Ptk7 (Inactive tyrosine-protein kinase 7) in Mus musculus

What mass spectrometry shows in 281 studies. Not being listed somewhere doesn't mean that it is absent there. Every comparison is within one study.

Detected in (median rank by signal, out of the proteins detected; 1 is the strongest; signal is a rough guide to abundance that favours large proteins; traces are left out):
* posterior presomitic mesoderm	no. 110 of 7400 (1 study)
* anterior presomitic mesoderm	no. 140 of 7500 (1 study)
* somites	no. 220 of 7500 (1 study)
* cortical astrocytes	no. 340 of 6500 (1 study)
* primary neurons	no. 440 of 9200 (1 study)
* tail tendon	no. 240 of 2300 (1 study)
* embryo head	no. 520 of 7400 (1 study)
* embryo	no. 560 of 5700 (1 study)
* head	no. 590 of 5800 (1 study)
* skin fibroblasts	no. 610 of 5400 (1 study)
* cardiac outflow tract	no. 690 of 6200 (1 study)
* fibroblasts	no. 700 of 6400 (2 studies, 300 to 1100)
* lung fibroblasts	no. 800 of 7100 (1 study)
* LLC cells	no. 740 of 5500 (1 study)
* glomeruli	no. 1000 of 9700 (1 study)
* ovary	no. 910 of 6900 (2 studies, 510 to 1300)
* back skin	no. 660 of 3600 (1 study)
* amniotic fluid	no. 260 of 530 (1 study)
* tenocytes	no. 980 of 6200 (1 study)
* podocytes	no. 950 of 5500 (2 studies, 360 to 1500)
* kidney glomerulus	no. 1200 of 8800 (1 study)
* lung	no. 1000 of 5400 (20 studies, middle half 670 to 1400)
* cardiac endothelial cells	no. 670 of 2100 (1 study)
* glomerulus	no. 1000 of 5100 (4 studies, 580 to 1700)
* pancreatic epithelial cells	no. 1100 of 5400 (1 study)
* pulmonary artery smooth muscle cells	no. 720 of 2200 (1 study)
* blood plasma	no. 650 of 1700 (2 studies, 580 to 720)
* MEF cells	no. 1100 of 5100 (1 study)
* ascites	no. 610 of 1500 (2 studies, 550 to 670)
* forepaw	no. 950 of 3500 (1 study)
* mIMCD-3 cells	no. 1100 of 5100 (2 studies, 800 to 1500)
* neocortex	no. 1200 of 5100 (1 study)
* cecal submucosal edema	no. 780 of 2100 (1 study)
* neural stem cells	no. 1100 of 4000 (3 studies, 640 to 1400)
* lung tumor	no. 1300 of 5500 (1 study)
* pericytes	no. 1200 of 5000 (1 study)
* primary myoblasts	no. 1300 of 5000 (2 studies, 920 to 1700)
* GT1-7 cells	no. 1100 of 3700 (1 study)
* orthotopic ovarian tumor	no. 550 of 930 (1 study)
* NIH-3T3 cells	no. 1400 of 5700 (3 studies, 860 to 1500)
* cerebrospinal fluid	no. 810 of 1900 (3 studies, 810 to 1500)
* CGR8 cells	no. 1500 of 6000 (1 study)
* spermatogonia	no. 1400 of 5900 (2 studies, 840 to 2100)
* skin	no. 980 of 2700 (3 studies, 390 to 1100)
* bronchoalveolar lavage fluid	no. 820 of 1900 (2 studies, 580 to 1100)
* LM3 cells	no. 1400 of 5800 (1 study)
* nucleus pulposus	no. 1300 of 4300 (1 study)
* ML-1 cells	no. 1600 of 7000 (1 study)
* pluripotent stem cells	no. 1700 of 7000 (1 study)
* embryonic fibroblasts	no. 1500 of 5300 (24 studies, middle half 710 to 1900)
* gastruloids	no. 1500 of 5000 (1 study)
* embryonic stem cells	no. 1500 of 5000 (24 studies, middle half 1200 to 1800)
* MH22a cells	no. 1700 of 6300 (1 study)
* embryonic cerebral cortex	no. 1600 of 6200 (2 studies, 1500 to 1800)
* NSC-34 cells	no. 1700 of 6300 (1 study)
* spinal cord neural stem cells	no. 1600 of 5400 (1 study)
* mesangial cells	no. 1300 of 3500 (1 study)
* paw skin	no. 1800 of 6900 (2 studies, 1500 to 2200)
* C2C12 cells	no. 1900 of 7200 (1 study)
* blood progenitor cells	no. 2100 of 8300 (1 study)
* blood myeloid cells	no. 1800 of 6000 (1 study)
* testis	no. 2300 of 8900 (2 studies, 2200 to 2400)
* calvarial osteoblasts	no. 1700 of 4800 (1 study)
* jejunum	no. 2200 of 7600 (2 studies, 1600 to 2700)
* KP-1 cells	no. 1500 of 3600 (1 study)
* colon	no. 2200 of 7500 (5 studies, 1300 to 3000)
* N9 microglia	no. 2000 of 6300 (1 study)
* muscle stem cells	no. 1900 of 5900 (2 studies, 900 to 3000)
* KPK cells	no. 1500 of 3700 (1 study)
* EpH4 cells	no. 1100 of 1800 (1 study)
* spermatocytes	no. 2200 of 7000 (1 study)
* kidney (Mus musculus with Mouse kidney parvovirus)	no. 1200 of 2100 (1 study)
* proximal colon	no. 2100 of 5900 (1 study)
* distal colon	no. 2100 of 6000 (1 study)
* urine	no. 1200 of 2000 (1 study)
* alveolar type 2 cells	no. 1700 of 3700 (1 study)
* ileum	no. 2200 of 6100 (1 study)
* spleen	no. 2400 of 7500 (9 studies, middle half 1900 to 2500)
* kidney	no. 2200 of 6000 (13 studies, middle half 1800 to 2700)
* circle of Willis	no. 1800 of 4000 (1 study)
* C2C12 myotubes	no. 2200 of 5400 (2 studies, 2100 to 2200)
* spinal cord stem cell cultures	no. 2200 of 4900 (1 study)
* lung adenocarcinoma cells	no. 2400 of 5500 (1 study)
* colon epithelial cells	no. 2600 of 6200 (2 studies, 1800 to 3300)
* stomach	no. 2800 of 7700 (3 studies, 1100 to 3400)
* cortical cultures	no. 2100 of 4200 (1 study)
* intestinal crypts	no. 2000 of 3800 (2 studies, 1500 to 2600)
* large intestine	no. 2900 of 7300 (1 study)
* intestine	no. 3000 of 7800 (2 studies, 2200 to 3700)
* cortico-hippocampal neurons	no. 2100 of 3800 (1 study)
* cortical thymic epithelial cells	no. 1800 of 2900 (1 study)
* striatum	no. 3200 of 8800 (1 study)
* full-grown oocytes	no. 2000 of 3200 (2 studies, 1500 to 2400)
* saliva	no. 1800 of 2700 (1 study)
* granulosa cells	no. 2000 of 3200 (1 study)
* cortical cultures (Mus musculus with Human alphaherpesvirus 1)	no. 2300 of 4100 (1 study)
* sublingual gland	no. 2200 of 3900 (1 study)
* retina	no. 3000 of 6700 (4 studies, 2100 to 3600)
* hippocampal neurons	no. 3100 of 7300 (2 studies, 2200 to 4000)
* 3T3-L1 adipocytes	no. 2000 of 3000 (1 study)
* colon (Mus musculus with Citrobacter rodentium)	no. 2500 of 4700 (1 study)
* dorsal root ganglion	no. 3500 of 8800 (2 studies, 1800 to 5100)
* calvaria	no. 2500 of 4600 (1 study)
* retinal progenitor cells	no. 2600 of 4700 (1 study)
* CLU177 cells	no. 2500 of 4100 (1 study)
* thymus	no. 3500 of 8000 (1 study)
* cortex	no. 3200 of 6700 (1 study)
* submandibular gland	no. 2400 of 3900 (1 study)
* glomerular endothelial cells	no. 2500 of 4000 (1 study)
* cortical neurons (Mus musculus with West Nile virus)	no. 2900 of 4800 (1 study)
* iKras PDAC cells	no. 3000 of 5100 (1 study)
* small intestine	no. 3500 of 6900 (1 study)
* dentate gyrus	no. 2900 of 4700 (1 study)
* intestinal epithelial cells	no. 3600 of 7300 (1 study)
* thalamus	no. 4000 of 8800 (1 study)
* Hoxb8 progenitor cells	no. 2900 of 4800 (1 study)
* brain	no. 3600 of 6900 (13 studies, middle half 2900 to 4100)
* cortical neurons	no. 3400 of 6000 (5 studies, 1900 to 5300)
* colon epithelium (Mus musculus with Citrobacter rodentium)	no. 3400 of 6300 (1 study)
* hippocampus	no. 3100 of 5000 (7 studies, 2400 to 4700)
* liver	no. 3500 of 6200 (10 studies, middle half 2500 to 4000)
* bone marrow	no. 3900 of 7600 (2 studies, 3500 to 4300)
* skeletal muscle	no. 4000 of 7500 (2 studies, 2500 to 5500)
* cerebellum	no. 3600 of 6200 (4 studies, 2100 to 4600)
* small cell lung cancer cells	no. 3500 of 5700 (1 study)
* cerebral cortex	no. 4300 of 8600 (1 study)
* spinal cord	no. 4100 of 6900 (1 study)
* diaphragm	no. 3900 of 6100 (1 study)
* pancreas	no. 4700 of 7900 (1 study)
* kidney tubules	no. 4400 of 6600 (1 study)
* prefrontal cortex	no. 4400 of 6400 (1 study)
* bone marrow-derived macrophages	no. 5300 of 7800 (1 study)
* mammary xenograft tumor (Homo sapiens with Mus musculus)	no. 5800 of 8300 (1 study)

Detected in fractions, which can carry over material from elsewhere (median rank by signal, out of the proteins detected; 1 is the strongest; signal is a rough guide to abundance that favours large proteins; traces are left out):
* embryonic stem cells, cell surface	no. 1 of 1000 (1 study)
* 8661 pancreatic cancer cells, culture medium	no. 67 of 2600 (1 study)
* embryonic fibroblasts, membranes	no. 150 of 3700 (1 study)
* E0771 LM2 cells, plasma membrane	no. 160 of 3300 (1 study)
* pancreatic cancer cells, cell surface	no. 70 of 590 (1 study)
* lung, extracellular vesicles	no. 200 of 2600 (1 study)
* brain endothelial cells, extracellular vesicles	no. 300 of 4900 (1 study)
* dermal fibroblasts, culture medium	no. 150 of 1200 (2 studies, 120 to 180)
* pancreas, soluble fraction	no. 300 of 4000 (1 study)
* neocortex, polysomes	no. 240 of 2000 (1 study)
* embryonic fibroblasts, cell surface	no. 200 of 970 (2 studies, 11 to 390)
* 4T1 cells, extracellular vesicles	no. 220 of 1100 (1 study)
* primary myoblasts, cytoplasm	no. 420 of 3800 (1 study)
* MC3T3-E1 osteoblasts, extracellular vesicles	no. 190 of 650 (1 study)
* neocortex, 80S ribosomes	no. 360 of 2200 (1 study)
* GT1-7 cells, light organelle pellet	no. 450 of 3500 (1 study)
* lung, integral membranes	no. 440 of 2200 (1 study)
* 9091 pancreatic cancer cells, culture medium	no. 550 of 2700 (1 study)
* GT1-7 cells, mitochondria	no. 640 of 3400 (1 study)
* frontal cortex, synaptosomes	no. 610 of 3000 (1 study)
* astrocytes, culture medium	no. 660 of 3400 (1 study)
* stem cells, chromatin	no. 860 of 4600 (1 study)
* SCLC cells, extracellular vesicles	no. 650 of 2300 (1 study)
* pancreatic cancer cells, culture medium	no. 750 of 2800 (1 study)
* bone marrow neutrophils, neutrophil extracellular traps (Mus musculus with SFTS virus)	no. 1000 of 4200 (1 study)
* epiblast stem cells, chromatin	no. 1100 of 4000 (1 study)
* lung, nuclear extract	no. 1700 of 7400 (1 study)
* C2C12 cells, cytoplasm	no. 1700 of 6900 (1 study)

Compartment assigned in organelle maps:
* plasma membrane	cortical neurons, primary neurons, E14TG2a cells

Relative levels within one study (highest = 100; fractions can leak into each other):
* mesangial cells 100, podocytes 69, glomerular endothelial cells 24
* kidney 100, brain 81, liver 57
* lung 100
* lung 100, spleen 55, large intestine 38, stomach 29, down to subcutaneous white adipose tissue 8
* dorsal root ganglion 100, paw skin 75, dorsal spinal cord 22, sciatic nerve 7
* fractions of neural stem cells: nucleus 100, whole 78, cytosol 45
* posterior presomitic mesoderm 100, anterior presomitic mesoderm 76, somites 48
* fractions of 4T1 cells: small extracellular vesicles 100, motile vesicles 57, blebbisomes 25, large extracellular vesicles 18, down to 2800 g pellet 14

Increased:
* low-quality vs standard-quality feeder layer, medium at 6 h — conditioned medium of lethally irradiated mouse 3T3-J2 fibroblast feeder cells — 2x (n=3)
* trametinib plus nintedanib (7 days) vs untreated — secreted proteins in concentrated culture supernatant of mouse 9091 pancreatic cancer cells — 1.8x (n=3)
* Zbed6 knockout vs wild type — C2C12 mouse myoblast cells — 3.2x
* CRM12 C. rodentium-attached cells (6 dpi) vs uninfected — EpCAM+ colonic epithelial cells sorted from distal colon of C57BL/6 mice — 1.3x (n=3)
* CYLD-deficient vs wild-type, day 3 of reprogramming — mouse embryonic fibroblasts and early iPSC colonies during reprogramming with Yamanaka factors — 2.1x (n=3)
* 48 h of epiblast-like cell induction vs untreated — mouse embryonic stem cells (E14TG2a) differentiated towards epiblast-like cells — 2x (n=4)
* 72 h of epiblast-like cell induction vs untreated — mouse embryonic stem cells (E14TG2a) differentiated towards epiblast-like cells — 1.9x (n=4)
* serum/LIF steady state vs 2iL ground state — mouse E14Tg2a embryonic stem cells — 1.7x (n=3)
* epiblast-like stem cells (72 h) vs 2iL ground state — mouse E14Tg2a embryonic stem cells — 1.7x (n=3)
* 48 h vs 0 h — mouse embryonic stem cell-derived gastruloids — 2.1x (n=3)
* 72 h vs 0 h — mouse embryonic stem cell-derived gastruloids — 1.9x (n=3)
* 96 h vs 0 h — mouse embryonic stem cell-derived gastruloids — 2.6x (n=3)
* 120 h vs 0 h — mouse embryonic stem cell-derived gastruloids — 1.9x (n=3)
* unilateral ureteral obstruction vs sham operation — kidney of adult mice — quantified only in UUO (n=5)
* Pkd1nl/nl vs wild type — extracted fraction of kidneys from mice — 19x (n=4)
* liver-specific Uox knockout vs control — kidney of mice with hepatocyte-specific Uox deletion and control mice — 1.9x (n=6)
* K6W-Ub transgenic vs wild type, at postnatal day 1 — whole lenses of postnatal day 1 C57BL/6J mice — 1.3x (n=3)
* CCl4 vs olive oil control — liver of male C57BL/6 mice — 1.7x (n=3)
* 4 weeks vs 1 week of age — liver of C57BL/6J mice — 4.6x (n=10)
* hepatocyte Tsc1 knockout with RagA GTP vs wild type — livers of adult female mice after 24 h fasting — 1.8x (n=4)
* Pkp2 conditional knockout vs control — right ventricle of mice — 1.4x (n=5)

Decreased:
* day 17 vs day 15 — amniotic fluid of mouse fetuses — 6.4x (n=3)
* day 17 vs day 11 — amniotic fluid of mouse fetuses — 6.8x (n=3)
* Compound 27 Elovl1 inhibitor (7 days) vs vehicle — membrane fraction of bone marrow cells from INR leukemic mice co-cultured with bone marrow endothelial cells — 2.1x (n=3)
* 4 weeks vs 1 week of age — brain of C57BL/6J mice — 2.2x (n=9)
* DSS colitis day 80 vs healthy — decellularized extracellular matrix of colon from mice — 3x (n=5)
* C. rodentium-attached vs non-attached cells, wild-type infection at 6 dpi — EpCAM+ colonic epithelial cells sorted from distal colon of C57BL/6 mice — 1.7x (n=3)
* C. rodentium-attached vs non-attached cells, CRM12 infection at 6 dpi — EpCAM+ colonic epithelial cells sorted from distal colon of C57BL/6 mice — 1.4x (n=3)
* day 3 vs day 0 of reprogramming, wild-type — mouse embryonic fibroblasts and early iPSC colonies during reprogramming with Yamanaka factors — 2.7x (n=3)
* day 3 vs day 0 of reprogramming, CYLD-deficient — mouse embryonic fibroblasts and early iPSC colonies during reprogramming with Yamanaka factors — 2.1x (n=3)
* CHIR99021 only (PD0325901 withdrawn) for 3 days vs 2iL — mouse E14Tg2a embryonic stem cells — 1.8x (n=3)
* 4 weeks vs 1 week of age — kidney of C57BL/6J mice — 6.3x (n=10)
* Slc33a1 knockout with empty vector vs Slc33a1 cDNA add-back — Slc33a1 knockout KPK mouse lung cancer cells — 1.5x (n=3)
* NPLC0393 vs no NPLC0393, both with CCl4 — liver of male C57BL/6 mice — 1.4x (n=3)
* 4F mini-oocytes (day 21) vs in vivo fully grown oocytes — oocyte-like cells (mini-oocytes) induced in culture from mouse embryonic stem cells vs fully grown oocytes collected from ovaries of mice — 3x (n=3)
* E15.5 vs E14 — neocortex lysate of CD-1 mice — 2x (n=3)
* Mettl9 knockout vs wild type — neural stem cells differentiated in culture from mouse E14 embryonic stem cells — 1.5x (n=3)
* BB94 vs DMSO — conditioned medium of cultured pancreatic cancer cells derived from KPCP mouse tumors — 11x (n=3)
* 14-week-old vs 4-week-old females — sciatic nerve of C57BL/6J mice — 1.8x (n=3)
* imiquimod with vehicle gel vs vehicle gel only — back skin of adult mice — 1.6x (n=6)
* zygotene vs leptotene spermatocytes — sorted male germ cells from mouse testis — 2.5x (n=3)
* early pachytene vs zygotene spermatocytes — sorted male germ cells from mouse testis — 3.7x (n=3)
* 4 weeks vs 1 week of age — spleen of C57BL/6J mice — 1.7x (n=10)
* pathogenic Th2 (TSLP + anti-GITR) vs classical Th2 polarisation, in HDAC1 knockout cells — in vitro polarised CD4+ T cells from spleen and lymph nodes of mice — 1.4x (n=4)

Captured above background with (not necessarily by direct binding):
* light irradiation (100 mA) vs no light — biotin-labeled proteins enriched from mouse cerebellum after in vivo photo-proximity labeling with GRID2 nanobody Nb381-DBF and labeling reagent 3 (Hyd-PEG4-dBt) — 4.6x (n=2)
* light irradiation (50 mA) vs no light — biotin-labeled proteins enriched from mouse cerebellum after in vivo photo-proximity labeling with GRID2 nanobody Nb381-DBF and labeling reagent 3 (Hyd-PEG4-dBt) — 3x (n=2)
* BIN1 isoform 1-TurboID vs cytosolic TurboID proximity labeling — streptavidin pull-downs of TurboID-biotinylated proteins from mouse N2a neuroblastoma cells stably expressing TurboID, labelled with 50 µM biotin for 30 min — 2.1x (n=3)

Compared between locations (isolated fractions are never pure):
* MoVes vs large EVs — extracellular vesicles from mouse 4T1 breast cancer cells — 2.6x higher (n=3)
* dorsal spinal cord vs dorsal root ganglia — Mus musculus — 4.5x lower (n=6)
* BFP-positive vs reporter-negative cells — FACS-sorted cells from mouse embryonic stem cell-derived gastruloids — 2.3x lower (n=3)
* GFP-positive vs reporter-negative cells — FACS-sorted cells from mouse embryonic stem cell-derived gastruloids — 1.6x higher (n=3)
* RFP-positive vs reporter-negative cells — FACS-sorted cells from mouse embryonic stem cell-derived gastruloids — 1.7x lower (n=3)
* liver vs brain — Mus musculus — 1.4x lower (n=2)
* lung vs kidney — Mus musculus — quantified only in lung (n=3)
* lung vs liver, ZT7 — Mus musculus nuclear extract — 8x higher (n=3)
* lung vs liver, ZT10 — Mus musculus nuclear extract — quantified only in Lung ZT10 (n=3)
* mesangial cells vs endothelial cells — Mus musculus — 4.2x higher (n=5)
* nucleus vs cytosol — mouse neural stem cells — 2.2x higher (n=4)
* podocytes vs endothelial cells — Mus musculus — 2.9x higher (n=5)
* somites vs anterior PSM — Mus musculus — 1.6x lower (n=3)

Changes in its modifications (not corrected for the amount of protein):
* S776 phosphorylation (Q8BKG3): dexamethasone vs untreated, both unstimulated — mouse 3T3-L1 adipocytes differentiated in culture — 2x lower (n=4)
* Y952 phosphotyrosine (Q8BKG3): Fgfr2 lacking exon 18 vs full-length Fgfr2 — mouse NMuMG mammary epithelial cells stably expressing the indicated construct — 2.9x higher (n=3)